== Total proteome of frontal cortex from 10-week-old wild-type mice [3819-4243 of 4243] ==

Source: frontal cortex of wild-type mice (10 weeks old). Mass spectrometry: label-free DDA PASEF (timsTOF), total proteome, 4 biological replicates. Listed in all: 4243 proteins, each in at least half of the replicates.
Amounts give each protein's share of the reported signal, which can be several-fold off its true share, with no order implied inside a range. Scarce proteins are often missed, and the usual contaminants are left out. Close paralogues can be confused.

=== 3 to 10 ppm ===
Abcb1b – ATP-dependent translocase ABCB1
Ablim3 – Actin-binding LIM protein 3
Acaa1b – 3-ketoacyl-CoA thiolase B, peroxisomal
Acbd3 – Golgi resident protein GCP60
Acox3 – Peroxisomal acyl-coenzyme A oxidase 3
Acp2 – Lysosomal acid phosphatase
Actl6a – Actin-like protein 6A
Adgrg1 – Adhesion G-protein coupled receptor G1
Afg1l – AFG1-like ATPase
Ago3 – Protein argonaute-3
Agpat3 – 1-acyl-sn-glycerol-3-phosphate acyltransferase gamma
Agps – Alkyldihydroxyacetonephosphate synthase, peroxisomal
Ahctf1 – Protein ELYS
Aldh3b3 – Aldehyde dehydrogenase family 3 member B3
Amt – Aminomethyltransferase, mitochondrial
Anxa4 – Annexin A4
Ap3m1 – AP-3 complex subunit mu-1
Aprt – Adenine phosphoribosyltransferase
Arf2 – ADP-ribosylation factor 2
Arf6 – ADP-ribosylation factor 6
Arfgef1 – Brefeldin A-inhibited guanine nucleotide-exchange protein 1
Arhgap12 – Rho GTPase-activating protein 12
Arhgap25 – Rho GTPase-activating protein 25
Arhgap33 – Rho GTPase-activating protein 33
Arhgef1 – Rho guanine nucleotide exchange factor 1
Arhgef17 – Rho guanine nucleotide exchange factor 17
Arl6ip5 – PRA1 family protein 3
Arln – Sarcoplasmic/endoplasmic reticulum calcium ATPase regulator ARLN
Armcx2 – Armadillo repeat-containing X-linked protein 2
Asph – Aspartyl/asparaginyl beta-hydroxylase
Asphd1 – Aspartate beta-hydroxylase domain-containing protein 1
Atp6v1e2 – V-type proton ATPase subunit E 2
Atp8a2 – Phospholipid-transporting ATPase IB
B2m – Beta-2-microglobulin
Bag3 – BAG family molecular chaperone regulator 3
Bcs1l – Mitochondrial chaperone BCS1
Bloc1s1 – Biogenesis of lysosome-related organelles complex 1 subunit 1
Bltp1 – Bridge-like lipid transfer protein family member 1
Borcs6 – BLOC-1-related complex subunit 6
Brms1l – Breast cancer metastasis-suppressor 1-like protein
Bzw2 – eIF5-mimic protein 1
C4b – Complement C4-B
Cables1 – CDK5 and ABL1 enzyme substrate 1
Calm1 – Calmodulin-1
Calm2 – Calmodulin-2
Calm3 – Calmodulin-3
Carmil1 – F-actin-uncapping protein LRRC16A
Ccdc9 – Coiled-coil domain-containing protein 9
Ccs – Copper chaperone for superoxide dismutase
Cct6b – T-complex protein 1 subunit zeta-2
Cd2bp2 – CD2 antigen cytoplasmic tail-binding protein 2
Cdh5 – Cadherin-5
Celsr2 – Cadherin EGF LAG seven-pass G-type receptor 2
Cep41 – Centrosomal protein of 41 kDa
Cfh – Complement factor H
Chd4 – Chromodomain-helicase-DNA-binding protein 4
Chmp1a – Charged multivesicular body protein 1a
Ciao2b – Cytosolic iron-sulfur assembly component 2B
Cisd2 – CDGSH iron-sulfur domain-containing protein 2
Ckmt2 – Creatine kinase S-type, mitochondrial
Clcn4 – H(+)/Cl(-) exchange transporter 4
Clcn6 – H(+)/Cl(-) exchange transporter 6
Cmtm4 – CKLF-like MARVEL transmembrane domain-containing protein 4
Cntfr – Ciliary neurotrophic factor receptor subunit alpha
Cntnap5a – Contactin-associated protein like 5-1
Col4a2 – Collagen alpha-2(IV) chain
Coq6 – Ubiquinone biosynthesis monooxygenase COQ6, mitochondrial
Cpeb2 – Cytoplasmic polyadenylation element-binding protein 2
Cpne3 – Copine-3
Cpq – Carboxypeptidase Q
Cracd – Capping protein-inhibiting regulator of actin dynamics
Creld1 – Protein disulfide isomerase Creld1
Csnk1g1 – Casein kinase I isoform gamma-1
Csnk1g2 – Casein kinase I isoform gamma-2
Csnk1g3 – Casein kinase I isoform gamma-3
Ctnna3 – Catenin alpha-3
Cul4a – Cullin-4A
Cyth3 – Cytohesin-3
Dcaf11 – DDB1- and CUL4-associated factor 11
Dcun1d2 – DCN1-like protein 2
Ddhd1 – Phospholipase DDHD1
Ddx39a – ATP-dependent RNA helicase DDX39A
Dhrs7 – Dehydrogenase/reductase SDR family member 7
Dixdc1 – Dixin
Dmxl1 – DmX-like protein 1
Dnah8 – Dynein axonemal heavy chain 8
Dnajb6 – DnaJ homolog subfamily B member 6
Dnajc9 – DnaJ homolog subfamily C member 9
Dock5 – Dedicator of cytokinesis protein 5
Dpf2 – Zinc finger protein ubi-d4
Dpm1 – Dolichol-phosphate mannosyltransferase subunit 1
Dsp – Desmoplakin
Dtnb – Dystrobrevin beta
Dus3l – tRNA-dihydrouridine(47) synthase [NAD(P)(+)]-like
Dynlt3 – Dynein light chain Tctex-type 3
Edil3 – EGF-like repeat and discoidin I-like domain-containing protein 3
Efcab7 – EF-hand calcium-binding domain-containing protein 7
Ehd2 – EH domain-containing protein 2
Eif1b – Eukaryotic translation initiation factor 1b
Eif2b2 – Translation initiation factor eIF2B subunit beta
Eif2s3y – Eukaryotic translation initiation factor 2 subunit 3, Y-linked
Eif5a2 – Eukaryotic translation initiation factor 5A-2
Elapor2 – Endosome/lysosome-associated apoptosis and autophagy regulator family member 2
Elp3 – Elongator complex protein 3
Entpd1 – Ectonucleoside triphosphate diphosphohydrolase 1
Epg5 – Ectopic P granules protein 5 homolog
Epha6 – Ephrin type-A receptor 6
Ephb2 – Ephrin type-B receptor 2
Ephx1 – Epoxide hydrolase 1
Eps8l2 – Epidermal growth factor receptor kinase substrate 8-like protein 2
Erbb4 – Receptor tyrosine-protein kinase erbB-4
Erbin – Erbin
Erlec1 – Endoplasmic reticulum lectin 1
Exosc9 – Exosome complex component RRP45
Faim2 – Protein lifeguard 2
Fat3 – Protocadherin Fat 3
Fhip1b – FHF complex subunit HOOK-interacting protein 1B
Fkbp5 – Peptidyl-prolyl cis-trans isomerase FKBP5
Fmnl3 – Formin-like protein 3
Fntb – Protein farnesyltransferase subunit beta
Ftl1 – Ferritin light chain 1
Fto – Alpha-ketoglutarate-dependent dioxygenase FTO
Fxyd1 – Phospholemman
Gab1 – GRB2-associated-binding protein 1
Gab2 – GRB2-associated-binding protein 2
Gabra2 – Gamma-aminobutyric acid receptor subunit alpha-2
Galc – Galactocerebrosidase
Galk2 – N-acetylgalactosamine kinase
Gbp2 – Guanylate-binding protein 2
GCAB – Ig gamma-2A chain C region secreted form
Gemin5 – Gem-associated protein 5
Gfra2 – GDNF family receptor alpha-2
Ggt1 – Glutathione hydrolase 1 proenzyme
Glo1 – Lactoylglutathione lyase
Gna12 – Guanine nucleotide-binding protein subunit alpha-12
Gng11 – Guanine nucleotide-binding protein G(I)/G(S)/G(O) subunit gamma-11
Gng13 – Guanine nucleotide-binding protein G(I)/G(S)/G(O) subunit gamma-13
Gnpda2 – Glucosamine-6-phosphate deaminase 2
Golga5 – Golgin subfamily A member 5
Gosr2 – Golgi SNAP receptor complex member 2
Gpcpd1 – Glycerophosphocholine phosphodiesterase GPCPD1
Gpt2 – Alanine aminotransferase 2
Gramd1a – Protein Aster-A
Gria4 – Glutamate receptor 4
Grik5 – Glutamate receptor ionotropic, kainate 5
Grk3 – G protein-coupled receptor kinase 3
Gsdme – Gasdermin-E
Gstm2 – Glutathione S-transferase Mu 2
Gstt3 – Glutathione S-transferase theta-3
Gucy1a1 – Guanylate cyclase soluble subunit alpha-1
Hbs1l – HBS1-like protein
Hcn3 – Potassium/sodium hyperpolarization-activated cyclic nucleotide-gated channel 3
Hdac2 – Histone deacetylase 2
Hdac4 – Histone deacetylase 4
Hdac5 – Histone deacetylase 5
Hdac6 – Protein deacetylase HDAC6
Hdhd5 – Haloacid dehalogenase-like hydrolase domain-containing 5
Hk3 – Hexokinase-3
Hsdl1 – Inactive hydroxysteroid dehydrogenase-like protein 1
Hsdl2 – Hydroxysteroid dehydrogenase-like protein 2
Ica1 – Islet cell autoantigen 1
IGHG3 – Ig gamma-3 chain C region
Ilk – Scaffold protein ILK
Ilvbl – 2-hydroxyacyl-CoA lyase 2
Islr2 – Immunoglobulin superfamily containing leucine-rich repeat protein 2
Itgam – Integrin alpha-M
Jak1 – Tyrosine-protein kinase JAK1
Jakmip3 – Janus kinase and microtubule-interacting protein 3
K0930 – Uncharacterized protein KIAA0930 homolog
Kcna6 – Potassium voltage-gated channel subfamily A member 6
Kcnh5 – Voltage-gated delayed rectifier potassium channel KCNH5
Khdrbs2 – KH domain-containing, RNA-binding, signal transduction-associated protein 2
Kndc1 – Kinase non-catalytic C-lobe domain-containing protein 1
Kras – GTPase KRas
Kyat1 – Kynurenine--oxoglutarate transaminase 1
Lias – Lipoyl synthase, mitochondrial
Lingo2 – Leucine-rich repeat and immunoglobulin-like domain-containing nogo receptor-interacting protein 2
Lpin2 – Phosphatidate phosphatase LPIN2
Lrch2 – Leucine-rich repeat and calponin homology domain-containing protein 2
Lrfn2 – Leucine-rich repeat and fibronectin type-III domain-containing protein 2
Lrrfip1 – Leucine-rich repeat flightless-interacting protein 1
Lsm6 – U6 snRNA-associated Sm-like protein LSm6
Lynx1 – Ly-6/neurotoxin-like protein 1
Lyplal1 – Lysophospholipase-like protein 1
Map2k5 – Dual specificity mitogen-activated protein kinase kinase 5
Map3k21 – Mitogen-activated protein kinase kinase kinase 21
Map4k3 – Mitogen-activated protein kinase kinase kinase kinase 3
Mapk8ip1 – C-Jun-amino-terminal kinase-interacting protein 1
Mapk9 – Mitogen-activated protein kinase 9
Mark4 – MAP/microtubule affinity-regulating kinase 4
Mars2 – Methionine--tRNA ligase, mitochondrial
Mbd2 – Methyl-CpG-binding domain protein 2
Mdga1 – MAM domain-containing glycosylphosphatidylinositol anchor protein 1
Mef2a – Myocyte-specific enhancer factor 2A
Mfap1a – Microfibrillar-associated protein 1A
Miga2 – Mitoguardin 2
Mki67 – Proliferation marker protein Ki-67
Mrpl1 – Large ribosomal subunit protein uL1m
Mrpl14 – Large ribosomal subunit protein uL14m
Mrpl15 – Large ribosomal subunit protein uL15m
Mrpl18 – Large ribosomal subunit protein uL18m
Mrpl19 – Large ribosomal subunit protein bL19m
Mrpl39 – Large ribosomal subunit protein mL39
Mrpl44 – Large ribosomal subunit protein mL44
Mrpl49 – Large ribosomal subunit protein mL49
Mrpl50 – Large ribosomal subunit protein mL50
Mrps11 – Small ribosomal subunit protein uS11m
Mrps28 – Small ribosomal subunit protein bS1m
Mrtfa – Myocardin-related transcription factor A
Mta1 – Metastasis-associated protein MTA1
Mta3 – Metastasis-associated protein MTA3
Mybbp1a – Myb-binding protein 1A
Myh6 – Myosin-6
Myh8 – Myosin-8
Myo7a – Unconventional myosin-VIIa
Myo9a – Unconventional myosin-IXa
Naa25 – N-alpha-acetyltransferase 25, NatB auxiliary subunit
Nckap1l – Nck-associated protein 1-like
Ncstn – Nicastrin
Ndc1 – Nucleoporin NDC1
Ndufaf5 – Arginine-hydroxylase NDUFAF5, mitochondrial
Ndufaf6 – NADH dehydrogenase (ubiquinone) complex I, assembly factor 6
Nelfe – Negative elongation factor E
Nfix – Nuclear factor 1 X-type
Nfx1 – Transcriptional repressor NF-X1
Nlgn4l – Neuroligin 4-like
Npl – N-acetylneuraminate lyase
Nqo1 – NAD(P)H dehydrogenase [quinone] 1
Nr3c1 – Glucocorticoid receptor
Nrp1 – Neuropilin-1
Nrp2 – Neuropilin-2
Nt5c1a – Cytosolic 5'-nucleotidase 1A
Nup107 – Nuclear pore complex protein Nup107
Nup43 – Nucleoporin Nup43
Nup50 – Nuclear pore complex protein Nup50
Olfm3 – Noelin-3
Osgep – tRNA N6-adenosine threonylcarbamoyltransferase
P4ha1 – Prolyl 4-hydroxylase subunit alpha-1
Pacs2 – Phosphofurin acidic cluster sorting protein 2
Paf1 – RNA polymerase II-associated factor 1 homolog
Pag1 – Phosphoprotein associated with glycosphingolipid-enriched microdomains 1
Pak6 – Serine/threonine-protein kinase PAK 6
Palld – Palladin
Pard3 – Partitioning defective 3 homolog
Pcdh15 – Protocadherin-15
Pcsk2 – Neuroendocrine convertase 2
Pdgfrb – Platelet-derived growth factor receptor beta
Pdlim2 – PDZ and LIM domain protein 2
Pdlim3 – PDZ and LIM domain protein 3
Pdlim7 – PDZ and LIM domain protein 7
Pds5b – Sister chromatid cohesion protein PDS5 homolog B
Phaf1 – Phagosome assembly factor 1
Pigk – GPI-anchor transamidase
Pih1d1 – PIH1 domain-containing protein 1
Pik3r1 – Phosphatidylinositol 3-kinase regulatory subunit alpha
Pisd – Phosphatidylserine decarboxylase proenzyme, mitochondrial
Pja2 – E3 ubiquitin-protein ligase Praja-2
Pkn1 – Serine/threonine-protein kinase N1
Pla2g6 – 85/88 kDa calcium-independent phospholipase A2
Plekha1 – Pleckstrin homology domain-containing family A member 1
Plppr1 – Phospholipid phosphatase-related protein type 1
Plxna3 – Plexin-A3
Pnck – Calcium/calmodulin-dependent protein kinase type 1B
Pogz – Pogo transposable element with ZNF domain
Ppil3 – Peptidyl-prolyl cis-trans isomerase-like 3
Ppm1l – Protein phosphatase 1L
Ppp1r14b – Protein phosphatase 1 regulatory subunit 14B
Ppp3cc – Serine/threonine-protein phosphatase 2B catalytic subunit gamma isoform
Ppp4c – Serine/threonine-protein phosphatase 4 catalytic subunit
Prkra – Interferon-inducible double-stranded RNA-dependent protein kinase activator A
Ptpn9 – Tyrosine-protein phosphatase non-receptor type 9
Ptprj – Receptor-type tyrosine-protein phosphatase eta
Pts – 6-pyruvoyl tetrahydrobiopterin synthase
Pygl – Glycogen phosphorylase, liver form
Qtrt1 – Queuine tRNA-ribosyltransferase catalytic subunit 1
Rad21 – Double-strand-break repair protein rad21 homolog
Rad23a – UV excision repair protein RAD23 homolog A
Rasa3 – Ras GTPase-activating protein 3
Rbfox2 – RNA binding protein fox-1 homolog 2
Rbm17 – Splicing factor 45
Rbmxl1 – RNA binding motif protein, X-linked-like-1
Rdh13 – Retinol dehydrogenase 13
Retreg2 – Reticulophagy regulator 2
Rftn1 – Raftlin
Rgs19 – Regulator of G-protein signaling 19
Rhoc – Rho-related GTP-binding protein RhoC
Rhot2 – Mitochondrial Rho GTPase 2
Ring1 – E3 ubiquitin-protein ligase RING1
Rnf123 – E3 ubiquitin-protein ligase RNF123
Rnf130 – E3 ubiquitin-protein ligase RNF130
Rnf40 – E3 ubiquitin-protein ligase BRE1B
Rp2 – Protein XRP2
Rpf2 – Ribosome production factor 2 homolog
Rps27 – Small ribosomal subunit protein eS27
Rps6kc1 – Ribosomal protein S6 kinase delta-1
Rras – Ras-related protein R-Ras
Rtkn – Rhotekin
Sap18 – Histone deacetylase complex subunit SAP18
Sar1b – Small COPII coat GTPase SAR1B
Scaf1 – Splicing factor, arginine/serine-rich 19
Scn3a – Sodium channel protein type 3 subunit alpha
Scn4b – Sodium channel regulatory subunit beta-4
Scn8a – Sodium channel protein type 8 subunit alpha
Sco2 – Protein SCO2 homolog, mitochondrial
Sdf2 – Stromal cell-derived factor 2
Sema4b – Semaphorin-4B
Septin1 – Septin-1
Serpina3g – Serine protease inhibitor A3G
Serpini1 – Neuroserpin
Sf3b6 – Splicing factor 3B subunit 6
Sfn – 14-3-3 protein sigma
Sh2d3c – SH2 domain-containing protein 3C
Sh3pxd2a – SH3 and PX domain-containing protein 2A
Slc1a1 – Excitatory amino acid transporter 3
Slc20a2 – Sodium-dependent phosphate transporter 2
Slc8a3 – Sodium/calcium exchanger 3
Smcr8 – Guanine nucleotide exchange protein SMCR8
Snrpc – U1 small nuclear ribonucleoprotein C
Sntb2 – Beta-2-syntrophin
Snx32 – Sorting nexin-32
Sorcs1 – VPS10 domain-containing receptor SorCS1
Sos1 – Son of sevenless homolog 1
Spock2 – Testican-2
Spred2 – Sprouty-related, EVH1 domain-containing protein 2
Sra1 – Steroid receptor RNA activator 1
Stambp – STAM-binding protein
Stard9 – StAR-related lipid transfer protein 9
Stat3 – Signal transducer and activator of transcription 3
Stat5b – Signal transducer and activator of transcription 5B
Stau2 – Double-stranded RNA-binding protein Staufen homolog 2
Stim2 – Stromal interaction molecule 2
Stk25 – Serine/threonine-protein kinase 25
Strada – STE20-related kinase adapter protein alpha
Strip2 – Striatin-interacting proteins 2
Sv2c – Synaptic vesicle glycoprotein 2C
Svep1 – Sushi, von Willebrand factor type A, EGF and pentraxin domain-containing protein 1
Tbc1d10a – TBC1 domain family member 10A
Tbcc – Tubulin-specific chaperone C
Tfcp2 – Alpha-globin transcription factor CP2
Thyn1 – Thymocyte nuclear protein 1
Timmdc1 – Complex I assembly factor TIMMDC1, mitochondrial
Tm9sf4 – Transmembrane 9 superfamily member 4
Tmem121b – Transmembrane protein 121B
Tmod3 – Tropomodulin-3
Tmod4 – Tropomodulin-4
Tnip1 – TNFAIP3-interacting protein 1
Tnpo1 – Transportin-1
Tnrc6b – Trinucleotide repeat-containing gene 6B protein
Tns2 – Tensin-2
Tph2 – Tryptophan 5-hydroxylase 2
Trabd – TraB domain-containing protein
Trappc10 – Trafficking protein particle complex subunit 10
Trappc12 – Trafficking protein particle complex subunit 12
Triobp – TRIO and F-actin-binding protein
Trip4 – Activating signal cointegrator 1
Ttc3 – E3 ubiquitin-protein ligase TTC3
Ttc39c – Tetratricopeptide repeat protein 39C
Tusc3 – Dolichyl-diphosphooligosaccharide--protein glycosyltransferase subunit TUSC3
U2surp – U2 snRNP-associated SURP motif-containing protein
Uap1 – UDP-N-acetylhexosamine pyrophosphorylase
Ubac1 – Ubiquitin-associated domain-containing protein 1
Ubc – Polyubiquitin-C
Uckl1 – Uridine-cytidine kinase-like 1
Ufl1 – E3 UFM1-protein ligase 1
Ulk3 – Serine/threonine-protein kinase ULK3
Unc13b – Protein unc-13 homolog B
Use1 – Vesicle transport protein USE1
Usp13 – Ubiquitin carboxyl-terminal hydrolase 13
Usp19 – Ubiquitin carboxyl-terminal hydrolase 19
Usp4 – Ubiquitin carboxyl-terminal hydrolase 4
Vps35l – VPS35 endosomal protein-sorting factor-like
Vps36 – Vacuolar protein-sorting-associated protein 36
Wdr11 – WD repeat-containing protein 11
Wdr26 – WD repeat-containing protein 26
Wnk4 – Serine/threonine-protein kinase WNK4
Ybx2 – Y-box-binding protein 2
Yes1 – Tyrosine-protein kinase Yes
Zc3h18 – Zinc finger CCCH domain-containing protein 18
Zc3h4 – Zinc finger CCCH domain-containing protein 4
Znf385a – Zinc finger protein 385A
Znf512 – Zinc finger protein 512
Znrd2 – Protein ZNRD2
Zwint – Outer kinetochore KNL1 complex subunit ZWINT

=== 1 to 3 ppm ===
Aldh1l2 – Mitochondrial 10-formyltetrahydrofolate dehydrogenase
Ap3b1 – AP-3 complex subunit beta-1
Arf4 – ADP-ribosylation factor 4
Armt1 – Damage-control phosphatase ARMT1
Atp6v1b1 – V-type proton ATPase subunit B, kidney isoform
Cacnb2 – Voltage-dependent L-type calcium channel subunit beta-2
Cdh4 – Cadherin-4
Cnn2 – Calponin-2
Cstf2t – Cleavage stimulation factor subunit 2 tau variant
Cyp2d11 – Cytochrome P450 2D11
Dnajb7 – DnaJ homolog subfamily B member 7
Fignl1 – Fidgetin-like protein 1
Gspt2 – Eukaryotic peptide chain release factor GTP-binding subunit ERF3B
H1-6 – Histone H1t
H2bc1 – Histone H2B type 1-A
Heatr5b – HEAT repeat-containing protein 5B
HVM51 – Ig heavy chain V region AC38 205.12
Kcna3 – Potassium voltage-gated channel subfamily A member 3
Kif1c – Kinesin-like protein KIF1C
Krt7 – Keratin, type II cytoskeletal 7
KV2A7 – Ig kappa chain V-II region 26-10
Lysmd2 – LysM and putative peptidoglycan-binding domain-containing protein 2
Map3k10 – Mitogen-activated protein kinase kinase kinase 10
Mapk8 – Mitogen-activated protein kinase 8
Mef2c – Myocyte-specific enhancer factor 2C
Mug2 – Murinoglobulin-2
Myh3 – Myosin-3
Myh7b – Myosin-7B
Nanp – N-acylneuraminate-9-phosphatase
P2rx7 – P2X purinoceptor 7
Pcif1 – mRNA (2'-O-methyladenosine-N(6)-)-methyltransferase
Pcyt1a – Choline-phosphate cytidylyltransferase A
Pip5k1b – Phosphatidylinositol 4-phosphate 5-kinase type-1 beta
Prph – Peripherin
Psma8 – Proteasome subunit alpha type-8
Ric8b – Chaperone Ric-8B
Rps6ka1 – Ribosomal protein S6 kinase alpha-1
Scn9a – Sodium channel protein type 9 subunit alpha
Slc10a4 – Sodium/bile acid cotransporter 4
Ssr3 – Translocon-associated protein subunit gamma
Stk26 – Serine/threonine-protein kinase 26
Strbp – Spermatid perinuclear RNA-binding protein